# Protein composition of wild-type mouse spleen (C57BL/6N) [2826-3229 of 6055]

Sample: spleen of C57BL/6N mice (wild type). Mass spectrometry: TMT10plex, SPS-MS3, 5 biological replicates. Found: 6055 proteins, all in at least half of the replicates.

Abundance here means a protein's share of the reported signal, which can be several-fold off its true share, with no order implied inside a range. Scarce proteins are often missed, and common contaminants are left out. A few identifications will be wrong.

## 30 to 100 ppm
gene,protein_name
Abcb10,"ATP-binding cassette sub-family B member 10, mitochondrial"
Abhd11,sn-1-specific diacylglycerol lipase ABHD11
Acot12,Acetyl-coenzyme A thioesterase
Acox3,Peroxisomal acyl-coenzyme A oxidase 3
Acsl4,Long-chain-fatty-acid--CoA ligase 4
Actbl2,Beta-actin-like protein 2
Actr1b,Beta-centractin
Actr8,Actin-related protein 8
Acy1,Aminoacylase-1
Adap1,ArfGAP with dual PH domains 1
Adrm1,Proteasomal ubiquitin receptor ADRM1
Agps,"Alkyldihydroxyacetonephosphate synthase, peroxisomal"
Aida,"Axin interactor, dorsalization-associated protein"
Aimp2,Aminoacyl tRNA synthase complex-interacting multifunctional protein 2
Akap10,"A-kinase anchor protein 10, mitochondrial"
Akr1e2,"1,5-anhydro-D-fructose reductase"
Akt2,RAC-beta serine/threonine-protein kinase
Alad,Delta-aminolevulinic acid dehydratase
Alas2,"5-aminolevulinate synthase, erythroid-specific, mitochondrial"
Aldh3a1,"Aldehyde dehydrogenase, dimeric NADP-preferring"
Aldoc,Fructose-bisphosphate aldolase C
Ampd2,AMP deaminase 2
Ankle2,Ankyrin repeat and LEM domain-containing protein 2
Ankrd17,Ankyrin repeat domain-containing protein 17
Ap1m1,AP-1 complex subunit mu-1
Ap3d1,AP-3 complex subunit delta-1
Ap3m1,AP-3 complex subunit mu-1
Arfgef1,Brefeldin A-inhibited guanine nucleotide-exchange protein 1
Arhgap6,Rho GTPase-activating protein 6
Arhgef11,Rho guanine nucleotide exchange factor 11
Arhgef17,Rho guanine nucleotide exchange factor 17
Arid4b,AT-rich interactive domain-containing protein 4B
Arid5b,AT-rich interactive domain-containing protein 5B
Arl8b,ADP-ribosylation factor-like protein 8B
Armt1,Damage-control phosphatase ARMT1
Asns,Asparagine synthetase [glutamine-hydrolyzing]
Aspn,Asporin
Atf7,Cyclic AMP-dependent transcription factor ATF-7
Atp5mk,"ATP synthase F(0) complex subunit k, mitochondrial"
Atxn10,Ataxin-10
Bcas3,BCAS3 microtubule associated cell migration factor
Bcl10,B-cell lymphoma/leukemia 10
Bin3,Bridging integrator 3
Bloc1s4,Biogenesis of lysosome-related organelles complex 1 subunit 4
Bola3,BolA-like protein 3
Brcc3,Lys-63-specific deubiquitinase BRCC36
Brd7,Bromodomain-containing protein 7
Brd8,Bromodomain-containing protein 8
Bud23,18S rRNA (guanine-N(7))-methyltransferase
Bzw2,eIF5-mimic protein 1
C1qbp,"Complement component 1 Q subcomponent-binding protein, mitochondrial"
C9,Complement component C9
Calcoco1,Calcium-binding and coiled-coil domain-containing protein 1
Camk2g,Calcium/calmodulin-dependent protein kinase type II subunit gamma
Casc3,Protein CASC3
Casp7,Caspase-7
Cbr4,3-oxoacyl-[acyl-carrier-protein] reductase
Cd163,Scavenger receptor cysteine-rich type 1 protein M130
Cd209b,CD209 antigen-like protein B
Cd247,T-cell surface glycoprotein CD3 zeta chain
Cdk2,Cyclin-dependent kinase 2
Cdkn2aipnl,CDKN2AIP N-terminal-like protein
Cela3b,Chymotrypsin-like elastase family member 3B
Cep350,Centrosome-associated protein 350
Cep57,Centrosomal protein of 57 kDa
Cers2,Ceramide synthase 2
Ces2g,Carboxylic ester hydrolase
Cfd,Complement factor D
Chid1,Chitinase domain-containing protein 1
Chmp1b2,Charged multivesicular body protein 1B2
Cma1,Chymase
Cog1,Conserved oligomeric Golgi complex subunit 1
Col18a1,Collagen alpha-1(XVIII) chain
Col4a1,Collagen alpha-1(IV) chain
Col7a1,Collagen alpha-1(VII) chain
Commd6,COMM domain-containing protein 6
Commd8,COMM domain-containing protein 8
Cox16,"Cytochrome c oxidase assembly protein COX16 homolog, mitochondrial"
Cplx2,Complexin-2
Cpped1,Serine/threonine-protein phosphatase CPPED1
Csnk1a1,Casein kinase I isoform alpha
Csnk2a2,Casein kinase II subunit alpha'
Cstf1,Cleavage stimulation factor subunit 1
Cstf3,Cleavage stimulation factor subunit 3
Ctla2a,Protein CTLA-2-alpha
Ctnnb1,Catenin beta-1
Ctrb1,Chymotrypsinogen B
Ctrl,Chymopasin
Cul2,Cullin-2
Cutc,Copper homeostasis protein cutC homolog
Cxcl12,Stromal cell-derived factor 1
Cybc1,Cytochrome b-245 chaperone 1
Cyp1a2,Cytochrome P450 1A2
Dctpp1,dCTP pyrophosphatase 1
Dcun1d1,DCN1-like protein 1
Ddx20,Probable ATP-dependent RNA helicase DDX20
Ddx39a,ATP-dependent RNA helicase DDX39A
Ddx56,Probable ATP-dependent RNA helicase DDX56
Dennd4c,DENN domain-containing protein 4C
Dgcr8,Microprocessor complex subunit DGCR8
Dhdh,"Trans-1,2-dihydrobenzene-1,2-diol dehydrogenase"
Dhx30,ATP-dependent RNA helicase DHX30
Diaph2,Protein diaphanous homolog 2
Dip2b,Disco-interacting protein 2 homolog B
Dnajc17,DnaJ homolog subfamily C member 17
Dpm1,Dolichol-phosphate mannosyltransferase subunit 1
Dpp7,Dipeptidyl peptidase 2
Drg2,Developmentally-regulated GTP-binding protein 2
Ear1,Eosinophil cationic protein 1
Eefsec,Selenocysteine-specific elongation factor
Efl1,Elongation factor-like GTPase 1
Eif2b4,Translation initiation factor eIF2B subunit delta
Eif4ebp2,Eukaryotic translation initiation factor 4E-binding protein 2
Elp1,Elongator complex protein 1
Eml3,Echinoderm microtubule-associated protein-like 3
Endod1,Endonuclease domain-containing 1 protein
Epb42,Protein 4.2
Erlin1,Erlin-1
Esam,Endothelial cell-selective adhesion molecule
Ets1,Protein C-ets-1
Exoc5,Exocyst complex component 5
Exosc1,Exosome complex component CSL4
Ezh2,Histone-lysine N-methyltransferase EZH2
F8a1,40-kDa huntingtin-associated protein
Fam98a,Protein FAM98A
Fcho1,F-BAR domain only protein 1
Fn3krp,Ketosamine-3-kinase
Fndc3a,Fibronectin type-III domain-containing protein 3A
FRRS1,Ferric-chelate reductase 1
Gaa,Lysosomal alpha-glucosidase
Gabpa,GA-binding protein alpha chain
Gga2,ADP-ribosylation factor-binding protein GGA2
Ggps1,Geranylgeranyl pyrophosphate synthase
Gigyf1,GRB10-interacting GYF protein 1
Glipr2,Golgi-associated plant pathogenesis-related protein 1
Gmds,"GDP-mannose 4,6 dehydratase"
Gmpr,GMP reductase 1
Gnas,Guanine nucleotide-binding protein G(s) subunit alpha isoforms short
Golph3l,Golgi phosphoprotein 3-like
Gopc,Golgi-associated PDZ and coiled-coil motif-containing protein
Gp5,Platelet glycoprotein V
Gpalpp1,GPALPP motifs-containing protein 1
Gps1,COP9 signalosome complex subunit 1
Grcc10,Protein C10
Grk6,G protein-coupled receptor kinase
Gtf2e2,General transcription factor IIE subunit 2
Gucy1a1,Guanylate cyclase soluble subunit alpha-1
Gucy1b1,Guanylate cyclase soluble subunit beta-1
H6pd,GDH/6PGL endoplasmic bifunctional protein
Habp2,Factor VII-activating protease
Haus5,HAUS augmin-like complex subunit 5
Hdac7,Histone deacetylase 7
Hycc1,Hyccin
Ifi205a,Interferon-activable protein 205-A
Ifi207,Interferon activated gene 207
Ifitm3/Ifitm2,Interferon-induced transmembrane protein 3
Igkv12-44,Immunoglobulin kappa variable 12-44
Iigp1,Interferon-inducible GTPase 1
Inpp1,Inositol polyphosphate 1-phosphatase
Inpp4a,Inositol polyphosphate-4-phosphatase type I A
Ints6,Integrator complex subunit 6
Ipo5,Importin-5
Irak4,Interleukin-1 receptor-associated kinase 4
Irf5,Interferon regulatory factor 5
Irgq,Immunity-related GTPase family Q protein
Isca1,"Iron-sulfur cluster assembly 1 homolog, mitochondrial"
Isca2,"Iron-sulfur cluster assembly 2 homolog, mitochondrial"
Kat8,Histone acetyltransferase KAT8
Kif3a,Kinesin-like protein KIF3A
Kifc1,Kinesin-like protein KIFC1
Kmt2b,Histone-lysine N-methyltransferase 2B
Kpna1,Importin subunit alpha-5
Krr1,KRR1 small subunit processome component homolog
Ksr1,Kinase suppressor of Ras 1
Kti12,Protein KTI12 homolog
Kynu,Kynureninase
Lamp1,Lysosome-associated membrane glycoprotein 1
Lancl2,LanC-like protein 2
Larp4,La-related protein 4
Lef1,Lymphoid enhancer-binding factor 1
Leo1,RNA polymerase-associated protein LEO1
Lipa,Lysosomal acid lipase/cholesteryl ester hydrolase
Lmod1,Leiomodin-1
Lrch1,Leucine-rich repeat and calponin homology domain-containing protein 1
Lrrc25,Leucine-rich repeat-containing protein 25
Maoa,Amine oxidase [flavin-containing] A
Map1a,Microtubule-associated protein 1A
Map1b,Microtubule-associated protein 1B
Map2k6,Dual specificity mitogen-activated protein kinase kinase 6
Mapre3,Microtubule-associated protein RP/EB family member 3
Mark3,MAP/microtubule affinity-regulating kinase 3
Mbl2,Mannose-binding protein C
Mcpt4,Mast cell protease 4
Men1,Menin
Mesd,LRP chaperone MESD
Mff,Mitochondrial fission factor
Mical3,[F-actin]-monooxygenase MICAL3
Mmtag2,Multiple myeloma tumor-associated protein 2 homolog
Mob1a/Mob1b,MOB kinase activator 1A
Mocs1,Molybdenum cofactor biosynthesis protein 1
Mospd2,Motile sperm domain-containing protein 2
Mpg,DNA-3-methyladenine glycosylase
Mphosph8,M-phase phosphoprotein 8
Mre11,Double-strand break repair protein MRE11
Mrpl1,Large ribosomal subunit protein uL1m
Mrpl13,Large ribosomal subunit protein uL13m
Mrpl15,Large ribosomal subunit protein uL15m
Mrpl43,Large ribosomal subunit protein mL43
Mrpl57,Large ribosomal subunit protein mL63
Mrps15,Small ribosomal subunit protein uS15m
Mrps22,Small ribosomal subunit protein mS22
Mrps26,Small ribosomal subunit protein mS26
Mrps31,Small ribosomal subunit protein mS31
Mrps5,Small ribosomal subunit protein uS5m
Msi2,RNA-binding protein Musashi homolog 2
Mtarc2,Mitochondrial amidoxime reducing component 2
Naa10,N-alpha-acetyltransferase 10
Nagk,N-acetyl-D-glucosamine kinase
Nanp,N-acylneuraminate-9-phosphatase
Nat10,RNA cytidine acetyltransferase
Nav1,Neuron navigator 1
Nckap1l,Nck-associated protein 1-like
Ndrg3,Protein NDRG3
Nedd9,Enhancer of filamentation 1
Nek9,Serine/threonine-protein kinase Nek9
Nfatc2ip,NFATC2-interacting protein
Nfx1,Transcriptional repressor NF-X1
Nhsl2,NHS-like protein 2
Nin,Ninein
Nit1,Deaminated glutathione amidase
Nln,"Neurolysin, mitochondrial"
Noc3l,Nucleolar complex protein 3 homolog
Nploc4,Nuclear protein localization protein 4 homolog
Npm3,Nucleoplasmin-3
Nqo1,NAD(P)H dehydrogenase [quinone] 1
Nrf1,Nrf1 protein
Nsd1,"Histone-lysine N-methyltransferase, H3 lysine-36 specific"
Nudt16,U8 snoRNA-decapping enzyme
Nufip2,FMR1-interacting protein NUFIP2
Nup155,Nuclear pore complex protein Nup155
Oard1,ADP-ribose glycohydrolase OARD1
Oga,Protein O-GlcNAcase
Orm1,Alpha-1-acid glycoprotein 1
Otud7b,OTU domain-containing protein 7B
Oxsm,"3-oxoacyl-[acyl-carrier-protein] synthase, mitochondrial"
P01638,Ig kappa chain V-V region L6
Papola,Poly(A) polymerase alpha
Parp10,Protein mono-ADP-ribosyltransferase PARP10
Parp4,Protein mono-ADP-ribosyltransferase PARP4
Parvg,Gamma-parvin
Patl1,Protein PAT1 homolog 1
Pcif1,mRNA (2'-O-methyladenosine-N(6)-)-methyltransferase
Pcyt2,Ethanolamine-phosphate cytidylyltransferase
Pde12,"2',5'-phosphodiesterase 12"
Pdzd8,PDZ domain-containing protein 8
Pecam1,Platelet endothelial cell adhesion molecule
Pelo,Protein pelota homolog
Pfn2,Profilin-2
Phf1,PHD finger protein 1
Phyhd1,Phytanoyl-CoA dioxygenase domain-containing protein 1
Pi4kb,Phosphatidylinositol 4-kinase beta
Plbd2,Putative phospholipase B-like 2
Plcb4,Phosphoinositide phospholipase C
Plcg1,"1-phosphatidylinositol 4,5-bisphosphate phosphodiesterase gamma-1"
Plekhf2,Pleckstrin homology domain-containing family F member 2
Pnlip,Pancreatic triacylglycerol lipase
Pon3,Serum paraoxonase/lactonase 3
Pop7,Ribonuclease P protein subunit p20
Ppl,Periplakin
Ppp1cb,Serine/threonine-protein phosphatase PP1-beta catalytic subunit
Ppp1r11,E3 ubiquitin-protein ligase PPP1R11
Ppp2r5a,Serine/threonine-protein phosphatase 2A 56 kDa regulatory subunit alpha isoform
Ppp3r1,Calcineurin subunit B type 1
Ppp4r1,Serine/threonine-protein phosphatase 4 regulatory subunit 1
Ppp4r3a,Serine/threonine-protein phosphatase 4 regulatory subunit 3A
Ppp6r1,Serine/threonine-protein phosphatase 6 regulatory subunit 1
Ppwd1,Peptidylprolyl isomerase domain and WD repeat-containing protein 1
Prcc,Papillary Renal Cell carcinoma (Translocation-associated)
Prcp,Lysosomal Pro-X carboxypeptidase
Prex1,"Phosphatidylinositol 3,4,5-trisphosphate-dependent Rac exchanger 1 protein"
Prps2,Ribose-phosphate pyrophosphokinase 2
Prss3b,trypsin
Psd4,PH and SEC7 domain-containing protein 4
Psmb9,Proteasome subunit beta type-9
Psmd8,26S proteasome non-ATPase regulatory subunit 8
Psmf1,Proteasome inhibitor PI31 subunit
Ptges2,Prostaglandin E synthase 2
Ptrh2,"Peptidyl-tRNA hydrolase 2, mitochondrial"
Ptrhd1,Putative peptidyl-tRNA hydrolase PTRHD1
Pus10,tRNA pseudouridine synthase Pus10
Pxk,PX domain-containing protein kinase-like protein
Q80X32,UPF0461 protein C5orf24 homolog
QNG1,Queuosine 5'-phosphate N-glycosylase/hydrolase
Rab1b,Ras-related protein Rab-1B
Rab3gap2,Rab3 GTPase-activating protein non-catalytic subunit
Rab5b,Ras-related protein Rab-5B
Rabgef1,Rab5 GDP/GTP exchange factor
Rabif,Guanine nucleotide exchange factor MSS4
Rabl6,Rab-like protein 6
Rbm19,Probable RNA-binding protein 19
Rere,Arginine-glutamic acid dipeptide repeats protein
Rfc2,Replication factor C subunit 2
Rnf214,RING finger protein 214
Rngtt,mRNA-capping enzyme
Rpa3,Replication protein A 14 kDa subunit
Rpe,Ribulose-phosphate 3-epimerase
Rpl7l1,Large ribosomal subunit protein uL30-like 1
Rplp1,Large ribosomal subunit protein P1
Rpp25l,Ribonuclease P protein subunit p25-like protein
Rps6ka4,Ribosomal protein S6 kinase alpha-4
Rps6kc1,Ribosomal protein S6 kinase delta-1
Rrp36,Ribosomal RNA processing protein 36 homolog
Rtn1,Reticulon-1
Runx1,Runt-related transcription factor 1
Sacm1l,Phosphatidylinositol-3-phosphatase SAC1
Sar1a,Small COPII coat GTPase SAR1A
Sbno1,Protein strawberry notch homolog 1
Scaf1,"Splicing factor, arginine/serine-rich 19"
Scrn2,Secernin-2
Sdf2,Stromal cell-derived factor 2
Sdf4,45 kDa calcium-binding protein
Sec23b,Protein transport protein Sec23B
Senp1,Sentrin-specific protease 1
Setd1b,Histone-lysine N-methyltransferase SETD1B
Sgsh,Heparan N-sulfatase
Skap2,Src kinase-associated phosphoprotein 2
Skic2,Superkiller complex protein 2
Slu7,Pre-mRNA-splicing factor SLU7
Smarcb1,SWI/SNF-related matrix-associated actin-dependent regulator of chromatin subfamily B member 1
Smndc1,Survival of motor neuron-related-splicing factor 30
Snrpc,U1 small nuclear ribonucleoprotein C
Sod3,Extracellular superoxide dismutase [Cu-Zn]
Specc1l,Cytospin-A
Sqor,"Sulfide:quinone oxidoreductase, mitochondrial"
Srp9,Signal recognition particle 9 kDa protein
Srpk1,SRSF protein kinase 1
Ssna1,Microtubule nucleation factor SSNA1
Ssr4,Translocon-associated protein subunit delta
Stambp,STAM-binding protein
Stard5,StAR-related lipid transfer protein 5
Sts,Steryl-sulfatase
Stub1,E3 ubiquitin-protein ligase CHIP
Stx12,Syntaxin-12
Stx8,Syntaxin-8
Stxbp5,Syntaxin-binding protein 5
Supv3l1,"ATP-dependent RNA helicase SUPV3L1, mitochondrial"
Syne3,Nesprin-3
Taf6,Transcription initiation factor TFIID subunit 6
Tank,TRAF family member-associated NF-kappa-B activator
Tbc1d10b,TBC1 domain family member 10B
Tbc1d17,TBC1 domain family member 17
Tbc1d2b,TBC1 domain family member 2B
Tdrd3,Tudor domain-containing protein 3
Tecr,Very-long-chain enoyl-CoA reductase
Tgfb1i1,Transforming growth factor beta-1-induced transcript 1 protein
Tgs1,Trimethylguanosine synthase
Themis2,Protein THEMIS2
Thoc5,THO complex subunit 5 homolog
Thumpd3,tRNA (guanine(6)-N(2))-methyltransferase THUMP3
Thy1,Thy-1 membrane glycoprotein
Timm23,Mitochondrial import inner membrane translocase subunit Tim23
Timm50,Mitochondrial import inner membrane translocase subunit TIM50
Timm8a1,Mitochondrial import inner membrane translocase subunit Tim8 A
Timm8b,Mitochondrial import inner membrane translocase subunit Tim8 B
Tle3,Transducin-like enhancer protein 3
Tmcc2,Transmembrane and coiled-coil domains protein 2
Tmed7,Transmembrane emp24 domain-containing protein 7
Tmem30a,Cell cycle control protein 50A
Tnfaip8,Tumor necrosis factor alpha-induced protein 8
Tnik,Traf2 and NCK-interacting protein kinase
Tnrc6b,Trinucleotide repeat-containing gene 6B protein
Tppp,Tubulin polymerization-promoting protein
Tprg1l,Tumor protein p63-regulated gene 1-like protein
Trim47,E3 ubiquitin-protein ligase TRIM47
Tsc22d2,TSC22 domain family protein 2
Tsr1,Pre-rRNA-processing protein TSR1 homolog
Ubac1,Ubiquitin-associated domain-containing protein 1
Ubr5,E3 ubiquitin-protein ligase UBR5
Uckl1,Uridine-cytidine kinase-like 1
Unk,RING finger protein unkempt homolog
Upf2,Regulator of nonsense transcripts 2
Uprt,Uracil phosphoribosyltransferase homolog
Uqcc3,Ubiquinol-cytochrome-c reductase complex assembly factor 3
Usp16,Ubiquitin carboxyl-terminal hydrolase 16
Usp19,Ubiquitin carboxyl-terminal hydrolase 19
Usp25,Ubiquitin carboxyl-terminal hydrolase 25
Usp9x,Ubiquitin carboxyl-terminal hydrolase 9X
Vac14,Protein VAC14 homolog
Vamp5,Vesicle-associated membrane protein 5
Vps35l,VPS35 endosomal protein-sorting factor-like
Wapl,Wings apart-like protein homolog
Wdr46,WD repeat-containing protein 46
Wrnip1,ATPase WRNIP1
Xab2,Pre-mRNA-splicing factor SYF1
Xpo1,Exportin-1
Yju2,Splicing factor YJU2
Yme1l1,ATP-dependent zinc metalloprotease YME1L1
Ythdf2,YTH domain-containing family protein 2
Ythdf3,YTH domain-containing family protein 3
Zap70,Tyrosine-protein kinase ZAP-70
Znf148,Zinc finger protein 148
Znf655,Zinc finger protein 655
Znf830,Zinc finger protein 830
Znfx1,NFX1-type zinc finger-containing protein 1